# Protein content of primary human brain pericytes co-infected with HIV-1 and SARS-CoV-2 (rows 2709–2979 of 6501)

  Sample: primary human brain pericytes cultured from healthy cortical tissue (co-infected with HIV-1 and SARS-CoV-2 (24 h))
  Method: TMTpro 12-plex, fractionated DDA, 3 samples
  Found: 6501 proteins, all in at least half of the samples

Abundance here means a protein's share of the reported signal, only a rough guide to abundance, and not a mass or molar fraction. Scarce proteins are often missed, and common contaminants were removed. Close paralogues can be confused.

2709. MRPS33 (Small ribosomal subunit protein mS33): 51 ppm
2710. MRI1 (Methylthioribose-1-phosphate isomerase): 51 ppm
2711. PHF6 (PHD finger protein 6): 51 ppm
2712. NAGLU (Alpha-N-acetylglucosaminidase): 51 ppm
2713. BMS1 (Ribosome biogenesis protein BMS1 homolog): 51 ppm
2714. EXOSC6 (Exosome complex component MTR3): 50 ppm
2715. WASL (Actin nucleation-promoting factor WASL): 50 ppm
2716. ATP6V1D (V-type proton ATPase subunit D): 50 ppm
2717. JPT1 (Jupiter microtubule associated homolog 1): 50 ppm
2718. MLPH (Melanophilin): 50 ppm
2719. PPWD1 (Peptidylprolyl isomerase domain and WD repeat-containing protein 1): 50 ppm
2720. H2BC20P (Putative histone H2B type 2-C): 50 ppm
2721. NRCAM (Neuronal cell adhesion molecule): 50 ppm
2722. PTTG1IP (Pituitary tumor-transforming gene 1 protein-interacting protein): 50 ppm
2723. AKAP8L (A-kinase anchor protein 8-like): 50 ppm
2724. SULT1A4 (Sulfotransferase 1A4): 50 ppm
2725. PTK7 (Inactive tyrosine-protein kinase 7): 50 ppm
2726. STBD1 (Starch-binding domain-containing protein 1): 50 ppm
2727. MGMT (Methylated-DNA--protein-cysteine methyltransferase): 50 ppm
2728. NT5C (5'(3')-deoxyribonucleotidase, cytosolic type): 50 ppm
2729. PHAX (Phosphorylated adapter RNA export protein): 50 ppm
2730. RAPH1 (Ras-associated and pleckstrin homology domains-containing protein 1): 50 ppm
2731. QRICH1 (Transcriptional regulator QRICH1): 50 ppm
2732. AAK1 (AP2-associated protein kinase 1): 50 ppm
2733. TMCO1 (Calcium load-activated calcium channel): 50 ppm
2734. TSR1 (Pre-rRNA-processing protein TSR1 homolog): 50 ppm
2735. ARSB (Arylsulfatase B): 50 ppm
2736. PDE4DIP (Myomegalin): 50 ppm
2737. PPP4R2 (Serine/threonine-protein phosphatase 4 regulatory subunit 2): 50 ppm
2738. MRPL4 (Large ribosomal subunit protein uL4m): 50 ppm
2739. TNPO3 (Transportin-3): 50 ppm
2740. KIAA0319L (Dyslexia-associated protein KIAA0319-like protein): 49 ppm
2741. CLPB (Mitochondrial disaggregase): 49 ppm
2742. BROX (BRO1 domain-containing protein BROX): 49 ppm
2743. ARHGDIB (Rho GDP-dissociation inhibitor 2): 49 ppm
2744. PPP4R1 (Serine/threonine-protein phosphatase 4 regulatory subunit 1): 49 ppm
2745. ELOA (Elongin-A): 49 ppm
2746. GTF3C4 (General transcription factor 3C polypeptide 4): 49 ppm
2747. SMARCC1 (SWI/SNF complex subunit SMARCC1): 49 ppm
2748. SREK1 (Splicing regulatory glutamine/lysine-rich protein 1): 49 ppm
2749. FSTL1 (Follistatin-related protein 1): 49 ppm
2750. TRADD (Tumor necrosis factor receptor type 1-associated DEATH domain protein): 49 ppm
2751. TMEM201 (Transmembrane protein 201): 49 ppm
2752. SRPX (Sushi repeat-containing protein SRPX): 49 ppm
2753. FADS2 (Acyl-CoA 6-desaturase): 49 ppm
2754. TAF7 (Transcription initiation factor TFIID subunit 7): 49 ppm
2755. CMC1 (COX assembly mitochondrial protein homolog): 49 ppm
2756. S100A16 (Protein S100-A16): 49 ppm
2757. ABRAXAS2 (BRISC complex subunit Abraxas 2): 49 ppm
2758. CROCC (Rootletin): 49 ppm
2759. DCAF8 (DDB1- and CUL4-associated factor 8): 49 ppm
2760. FAM98A (Protein FAM98A): 49 ppm
2761. CASP8 (Caspase-8): 49 ppm
2762. ARID1A (AT-rich interactive domain-containing protein 1A): 49 ppm
2763. MAP2K4 (Dual specificity mitogen-activated protein kinase kinase 4): 49 ppm
2764. CHMP3 (Charged multivesicular body protein 3): 49 ppm
2765. BNIP1 (Vesicle transport protein SEC20): 48 ppm
2766. POLR1C (DNA-directed RNA polymerases I and III subunit RPAC1): 48 ppm
2767. GNA11 (Guanine nucleotide-binding protein subunit alpha-11): 48 ppm
2768. SELENOF (Selenoprotein F): 48 ppm
2769. UBE2D3 (Ubiquitin-conjugating enzyme E2 D3): 48 ppm
2770. CLIP2 (CAP-Gly domain-containing linker protein 2): 48 ppm
2771. HCCS (Holocytochrome c-type synthase): 48 ppm
2772. THOC7 (THO complex subunit 7): 48 ppm
2773. SNRPD3 (Small nuclear ribonucleoprotein Sm D3): 48 ppm
2774. YTHDC2 (3'-5' RNA helicase YTHDC2): 48 ppm
2775. EIF2AK4 (eIF-2-alpha kinase GCN2): 48 ppm
2776. CUL1 (Cullin-1): 48 ppm
2777. KPNA1 (Importin subunit alpha-5): 48 ppm
2778. PARN (Poly(A)-specific ribonuclease PARN): 48 ppm
2779. NOL6 (Nucleolar protein 6): 48 ppm
2780. HLA-F (HLA class I histocompatibility antigen, alpha chain F): 48 ppm
2781. PIGS (GPI-anchor transamidase component PIGS): 48 ppm
2782. EHHADH (Peroxisomal bifunctional enzyme): 48 ppm
2783. RNASEH2A (Ribonuclease H2 subunit A): 48 ppm
2784. NUSAP1 (Nucleolar and spindle-associated protein 1): 48 ppm
2785. DFFA (DNA fragmentation factor subunit alpha): 48 ppm
2786. MYCBP2 (E3 ubiquitin-protein ligase MYCBP2): 48 ppm
2787. WDR44 (WD repeat-containing protein 44): 48 ppm
2788. PSME3IP1 (PSME3-interacting protein): 48 ppm
2789. PAFAH1B3 (Platelet-activating factor acetylhydrolase IB subunit alpha1): 47 ppm
2790. EDC3 (Enhancer of mRNA-decapping protein 3): 47 ppm
2791. MAP2K1 (Dual specificity mitogen-activated protein kinase kinase 1): 47 ppm
2792. HPF1 (Histone PARylation factor 1): 47 ppm
2793. CHORDC1 (Cysteine and histidine-rich domain-containing protein 1): 47 ppm
2794. DLGAP4 (Disks large-associated protein 4): 47 ppm
2795. WDR55 (WD repeat-containing protein 55): 47 ppm
2796. PUM1 (Pumilio homolog 1): 47 ppm
2797. TMEM205 (Transmembrane protein 205): 47 ppm
2798. WDR33 (pre-mRNA 3' end processing protein WDR33): 47 ppm
2799. YTHDC1 (YTH domain-containing protein 1): 47 ppm
2800. MRPS18A (Large ribosomal subunit protein mL66): 47 ppm
2801. OTUD6B (Deubiquitinase OTUD6B): 47 ppm
2802. SERF2 (Small EDRK-rich factor 2): 47 ppm
2803. SLC30A7 (Zinc transporter 7): 47 ppm
2804. SLC25A46 (Mitochondrial outer membrane protein SLC25A46): 47 ppm
2805. CHAMP1 (Chromosome alignment-maintaining phosphoprotein 1): 47 ppm
2806. PI4KA (Phosphatidylinositol 4-kinase alpha): 47 ppm
2807. C11orf68 (UPF0696 protein C11orf68): 47 ppm
2808. ABCB7 (Iron-sulfur clusters transporter ABCB7, mitochondrial): 47 ppm
2809. NFYC (Nuclear transcription factor Y subunit gamma): 47 ppm
2810. FUCA2 (Plasma alpha-L-fucosidase): 47 ppm
2811. FOXO1 (Forkhead box protein O1): 47 ppm
2812. PRKAR2B (cAMP-dependent protein kinase type II-beta regulatory subunit): 47 ppm
2813. RUSF1 (RUS family member 1): 47 ppm
2814. TNFAIP8 (Tumor necrosis factor alpha-induced protein 8): 47 ppm
2815. RAB23 (Ras-related protein Rab-23): 47 ppm
2816. NOP10 (H/ACA ribonucleoprotein complex subunit 3): 46 ppm
2817. ICAM1 (Intercellular adhesion molecule 1): 46 ppm
2818. RPRD1A (Regulation of nuclear pre-mRNA domain-containing protein 1A): 46 ppm
2819. NUP43 (Nucleoporin Nup43): 46 ppm
2820. HMGN3 (High mobility group nucleosome-binding domain-containing protein 3): 46 ppm
2821. TRAPPC8 (Trafficking protein particle complex subunit 8): 46 ppm
2822. PCNT (Pericentrin): 46 ppm
2823. TOMM22 (Mitochondrial import receptor subunit TOM22 homolog): 46 ppm
2824. ZNF326 (DBIRD complex subunit ZNF326): 46 ppm
2825. COQ8B (Atypical kinase COQ8B, mitochondrial): 46 ppm
2826. PTGES (Prostaglandin E synthase): 46 ppm
2827. RPE (Ribulose-phosphate 3-epimerase): 46 ppm
2828. MIOS (GATOR2 complex protein MIOS): 46 ppm
2829. AUP1 (Lipid droplet-regulating VLDL assembly factor AUP1): 46 ppm
2830. MAN2B2 (Epididymis-specific alpha-mannosidase): 46 ppm
2831. RTF2 (Replication termination factor 2): 46 ppm
2832. HMBS (Porphobilinogen deaminase): 46 ppm
2833. NELFE (Negative elongation factor E): 46 ppm
2834. DPP7 (Dipeptidyl peptidase 2): 46 ppm
2835. NPM3 (Nucleoplasmin-3): 46 ppm
2836. SUPV3L1 (ATP-dependent RNA helicase SUPV3L1, mitochondrial): 46 ppm
2837. PBRM1 (Protein polybromo-1): 46 ppm
2838. STX5 (Syntaxin-5): 46 ppm
2839. ATL2 (Atlastin-2): 46 ppm
2840. ERBIN (Erbin): 46 ppm
2841. UBE4A (Ubiquitin conjugation factor E4 A): 46 ppm
2842. RBPMS (RNA-binding protein with multiple splicing): 46 ppm
2843. DHX36 (ATP-dependent DNA/RNA helicase DHX36): 45 ppm
2844. AUH (Methylglutaconyl-CoA hydratase, mitochondrial): 45 ppm
2845. XRN1 (5'-3' exoribonuclease 1): 45 ppm
2846. MPHOSPH8 (M-phase phosphoprotein 8): 45 ppm
2847. MRPL27 (Large ribosomal subunit protein bL27m): 45 ppm
2848. RBIS (Ribosomal biogenesis factor): 45 ppm
2849. COG4 (Conserved oligomeric Golgi complex subunit 4): 45 ppm
2850. HDAC2 (Histone deacetylase 2): 45 ppm
2851. WDR3 (WD repeat-containing protein 3): 45 ppm
2852. GATAD2A (Transcriptional repressor p66-alpha): 45 ppm
2853. NDUFS4 (NADH dehydrogenase [ubiquinone] iron-sulfur protein 4, mitochondrial): 45 ppm
2854. RABL6 (Rab-like protein 6): 45 ppm
2855. KPNA3 (Importin subunit alpha-4): 45 ppm
2856. L3HYPDH (Trans-3-hydroxy-L-proline dehydratase): 45 ppm
2857. EVPL (Envoplakin): 45 ppm
2858. NUDCD2 (NudC domain-containing protein 2): 45 ppm
2859. RAB12 (Ras-related protein Rab-12): 45 ppm
2860. RNF14 (E3 ubiquitin-protein ligase RNF14): 45 ppm
2861. RARS2 (Probable arginine--tRNA ligase, mitochondrial): 45 ppm
2862. CANT1 (Soluble calcium-activated nucleotidase 1): 45 ppm
2863. POM121C (Nuclear envelope pore membrane protein POM 121C): 45 ppm
2864. ELP1 (Elongator complex protein 1): 45 ppm
2865. GABPA (GA-binding protein alpha chain): 45 ppm
2866. TXNIP (Thioredoxin-interacting protein): 45 ppm
2867. UBE2Z (Ubiquitin-conjugating enzyme E2 Z): 45 ppm
2868. MDC1 (Mediator of DNA damage checkpoint protein 1): 45 ppm
2869. COX7A2 (Cytochrome c oxidase subunit 7A2, mitochondrial): 45 ppm
2870. CCDC90B (Coiled-coil domain-containing protein 90B, mitochondrial): 45 ppm
2871. KLC2 (Kinesin light chain 2): 45 ppm
2872. MET (Hepatocyte growth factor receptor): 45 ppm
2873. MT-ATP6 (ATP synthase F(0) complex subunit a): 45 ppm
2874. DLG5 (Disks large homolog 5): 45 ppm
2875. CEP131 (Centrosomal protein of 131 kDa): 45 ppm
2876. CRK (Adapter molecule crk): 45 ppm
2877. SMAD4 (Mothers against decapentaplegic homolog 4): 44 ppm
2878. ASH2L (Set1/Ash2 histone methyltransferase complex subunit ASH2): 44 ppm
2879. LIPE (Hormone-sensitive lipase): 44 ppm
2880. AHCYL1 (S-adenosylhomocysteine hydrolase-like protein 1): 44 ppm
2881. BRD2 (Bromodomain-containing protein 2): 44 ppm
2882. ATP2C1 (Calcium-transporting ATPase type 2C member 1): 44 ppm
2883. H2BC12 (Histone H2B type 1-K): 44 ppm
2884. SMARCA4 (SWI/SNF-related matrix-associated actin-dependent regulator of chromatin subfamily A member 4): 44 ppm
2885. PLCG1 (1-phosphatidylinositol 4,5-bisphosphate phosphodiesterase gamma-1): 44 ppm
2886. SLC25A20 (Mitochondrial carnitine/acylcarnitine carrier protein): 44 ppm
2887. SHMT1 (Serine hydroxymethyltransferase, cytosolic): 44 ppm
2888. RING1 (E3 ubiquitin-protein ligase RING1): 44 ppm
2889. SMARCE1 (SWI/SNF-related matrix-associated actin-dependent regulator of chromatin subfamily E member 1): 44 ppm
2890. PCF11 (Pre-mRNA cleavage complex 2 protein Pcf11): 44 ppm
2891. OPA3 (Optic atrophy 3 protein): 44 ppm
2892. NOL9 (Polynucleotide 5'-hydroxyl-kinase NOL9): 44 ppm
2893. PPP1R8 (Nuclear inhibitor of protein phosphatase 1): 44 ppm
2894. ACSF3 (Malonate--CoA ligase ACSF3, mitochondrial): 44 ppm
2895. NIPBL (Nipped-B-like protein): 44 ppm
2896. URI1 (Unconventional prefoldin RPB5 interactor 1): 44 ppm
2897. CPSF2 (Cleavage and polyadenylation specificity factor subunit 2): 44 ppm
2898. RAB5A (Ras-related protein Rab-5A): 44 ppm
2899. ARF5 (ADP-ribosylation factor 5): 44 ppm
2900. ARMC6 (Armadillo repeat-containing protein 6): 43 ppm
2901. GIT2 (ARF GTPase-activating protein GIT2): 43 ppm
2902. PPFIA1 (Liprin-alpha-1): 43 ppm
2903. LIN7C (Protein lin-7 homolog C): 43 ppm
2904. NOVA2 (RNA-binding protein Nova-2): 43 ppm
2905. NUDT1 (Oxidized purine nucleoside triphosphate hydrolase): 43 ppm
2906. ARL1 (ADP-ribosylation factor-like protein 1): 43 ppm
2907. ENO3 (Beta-enolase): 43 ppm
2908. CDIPT (CDP-diacylglycerol--inositol 3-phosphatidyltransferase): 43 ppm
2909. PPP1CA (Serine/threonine-protein phosphatase PP1-alpha catalytic subunit): 43 ppm
2910. NCBP2 (Nuclear cap-binding protein subunit 2): 43 ppm
2911. UBR7 (Putative E3 ubiquitin-protein ligase UBR7): 43 ppm
2912. FOCAD (Focadhesin): 43 ppm
2913. VPS16 (Vacuolar protein sorting-associated protein 16 homolog): 43 ppm
2914. ITSN2 (Intersectin-2): 43 ppm
2915. MPDZ (Multiple PDZ domain protein): 43 ppm
2916. MFSD10 (Major facilitator superfamily domain-containing protein 10): 43 ppm
2917. MYO1E (Unconventional myosin-Ie): 43 ppm
2918. XRCC4 (DNA repair protein XRCC4): 43 ppm
2919. CYBC1 (Cytochrome b-245 chaperone 1): 43 ppm
2920. MTMR9 (Myotubularin-related protein 9): 43 ppm
2921. FUNDC2 (FUN14 domain-containing protein 2): 42 ppm
2922. OTUD4 (OTU domain-containing protein 4): 42 ppm
2923. UCK2 (Uridine-cytidine kinase 2): 42 ppm
2924. CASP4 (Caspase-4): 42 ppm
2925. CTR9 (RNA polymerase-associated protein CTR9 homolog): 42 ppm
2926. BAG5 (BAG family molecular chaperone regulator 5): 42 ppm
2927. TRIM56 (E3 ubiquitin-protein ligase TRIM56): 42 ppm
2928. NOL11 (Nucleolar protein 11): 42 ppm
2929. TASOR (Protein TASOR): 42 ppm
2930. SLC25A10 (Mitochondrial dicarboxylate carrier): 42 ppm
2931. TBC1D13 (TBC1 domain family member 13): 42 ppm
2932. NUBP1 (Cytosolic Fe-S cluster assembly factor NUBP1): 42 ppm
2933. GTF2E2 (Transcription initiation factor IIE subunit beta): 42 ppm
2934. GOLM2 (Protein GOLM2): 42 ppm
2935. AP3S1 (AP-3 complex subunit sigma-1): 42 ppm
2936. ARIH1 (E3 ubiquitin-protein ligase ARIH1): 42 ppm
2937. NT5C2 (Cytosolic purine 5'-nucleotidase): 42 ppm
2938. NUP85 (Nuclear pore complex protein Nup85): 42 ppm
2939. ARL8B (ADP-ribosylation factor-like protein 8B): 42 ppm
2940. PRNP (Major prion protein): 42 ppm
2941. CPPED1 (Serine/threonine-protein phosphatase CPPED1): 42 ppm
2942. PREB (Guanine nucleotide-exchange factor SEC12): 42 ppm
2943. SLC39A14 (Metal cation symporter ZIP14): 42 ppm
2944. GMPR2 (GMP reductase 2): 42 ppm
2945. VPS35L (VPS35 endosomal protein-sorting factor-like): 42 ppm
2946. CYFIP2 (Cytoplasmic FMR1-interacting protein 2): 42 ppm
2947. TBC1D10B (TBC1 domain family member 10B): 42 ppm
2948. VIRMA (Protein virilizer homolog): 42 ppm
2949. DCTN4 (Dynactin subunit 4): 42 ppm
2950. INTS1 (Integrator complex subunit 1): 42 ppm
2951. GPD1 (Glycerol-3-phosphate dehydrogenase [NAD(+)], cytoplasmic): 42 ppm
2952. POLR2E (DNA-directed RNA polymerases I, II, and III subunit RPABC1): 42 ppm
2953. PLIN1 (Perilipin-1): 42 ppm
2954. UTP15 (U3 small nucleolar RNA-associated protein 15 homolog): 42 ppm
2955. YTHDF3 (YTH domain-containing family protein 3): 42 ppm
2956. ARG1 (Arginase-1): 41 ppm
2957. NFYA (Nuclear transcription factor Y subunit alpha): 41 ppm
2958. POLD1 (DNA polymerase delta catalytic subunit): 41 ppm
2959. TACO1 (Translational activator of cytochrome c oxidase 1): 41 ppm
2960. ASAP1 (Arf-GAP with SH3 domain, ANK repeat and PH domain-containing protein 1): 41 ppm
2961. PWP1 (Periodic tryptophan protein 1 homolog): 41 ppm
2962. TRMT1 (tRNA (guanine(26)-N(2))-dimethyltransferase): 41 ppm
2963. VPS11 (Vacuolar protein sorting-associated protein 11 homolog): 41 ppm
2964. CSNK2A2 (Casein kinase II subunit alpha'): 41 ppm
2965. WFS1 (Wolframin): 41 ppm
2966. KIRREL1 (Kin of IRRE-like protein 1): 41 ppm
2967. LARP4B (La-related protein 4B): 41 ppm
2968. NUB1 (NEDD8 ultimate buster 1): 41 ppm
2969. C1R (Complement C1r subcomponent): 41 ppm
2970. GGCX (Vitamin K-dependent gamma-carboxylase): 41 ppm
2971. MOB1B (MOB kinase activator 1B): 41 ppm
2972. ADNP (Activity-dependent neuroprotector homeobox protein): 41 ppm
2973. RAB27A (Ras-related protein Rab-27A): 41 ppm
2974. CDH2 (Cadherin-2): 41 ppm
2975. PPM1A (Protein phosphatase 1A): 41 ppm
2976. MRPL18 (Large ribosomal subunit protein uL18m): 41 ppm
2977. ITGA6 (Integrin alpha-6): 41 ppm
2978. RNMT (mRNA cap guanine-N(7) methyltransferase): 41 ppm
2979. PAIP2 (Polyadenylate-binding protein-interacting protein 2): 41 ppm